**mnmA (tRNA-specific 2-thiouridylase MnmA), Proteus mirabilis**

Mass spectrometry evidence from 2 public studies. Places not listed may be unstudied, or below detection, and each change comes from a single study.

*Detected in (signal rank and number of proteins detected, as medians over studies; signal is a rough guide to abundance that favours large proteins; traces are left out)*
- biofilm (Proteus mirabilis with Escherichia coli with Enterococcus faecalis)	no. 680 of 5700 (1 study)
- biofilm (Proteus mirabilis with Escherichia coli)	no. 700 of 5300 (1 study)
- biofilm (Proteus mirabilis with Enterococcus faecalis)	no. 790 of 5000 (1 study)
- cultured cells	no. 890 of 1700 (1 study)